## Canis lupus PRA1 family protein (ARL6IP5)

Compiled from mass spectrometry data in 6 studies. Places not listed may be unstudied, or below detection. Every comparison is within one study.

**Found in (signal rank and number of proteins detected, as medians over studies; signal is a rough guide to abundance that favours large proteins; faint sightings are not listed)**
• endothelial colony-forming cells; no. 440 of 7200 (1 study)
• mammary tumor; no. 340 of 2000 (1 study)
• MDCK cells (Canis lupus familiaris with Influenza A virus); no. 320 of 1300 (1 study)
• SI-6 cells (Canis lupus familiaris with Influenza A virus); no. 340 of 1300 (1 study)

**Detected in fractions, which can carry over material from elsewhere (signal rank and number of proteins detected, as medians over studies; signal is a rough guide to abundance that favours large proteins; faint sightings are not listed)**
• ileum, mucus; no. 640 of 3100 (1 study)
• proximal colon, mucus; no. 740 of 3200 (1 study)
• duodenum, mucus; no. 940 of 3300 (1 study)

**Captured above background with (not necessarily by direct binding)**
• OSBP-TurboID vs wild-type cells without TurboID [streptavidin pull-downs from canine MDCK cells stably expressing OSBP-TurboID-HA vs streptavidin pull-downs from wild-type canine MDCK cells without TurboID]: 10× (n=3)
• claudin 12 pull-down vs GFP alone [anti-GFP pull-downs from MDCK-C7 cells expressing tagged human claudins or GFP]: 2.7× (n=4)
• claudin 5 pull-down vs GFP alone [anti-GFP pull-downs from MDCK-C7 cells expressing tagged human claudins or GFP]: 2.3× (n=4)